Title: Rattus norvegicus Pcsk5, Proprotein convertase subtilisin/kexin type 5

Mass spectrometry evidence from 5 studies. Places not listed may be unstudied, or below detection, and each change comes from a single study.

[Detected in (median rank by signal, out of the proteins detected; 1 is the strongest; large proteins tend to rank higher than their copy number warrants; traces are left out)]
* intestinal fluid: #210 of 480 (1 study)
* neurointermediate lobe of pituitary: #1000 of 7400 (2 studies, 710 to 1400)
* bone marrow mesenchymal stromal cells: #1800 of 7300 (1 study)

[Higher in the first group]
* NHE6 knockout vs wild type — hippocampus of young (1.5-month-old) male rats — 1.4× (n=7)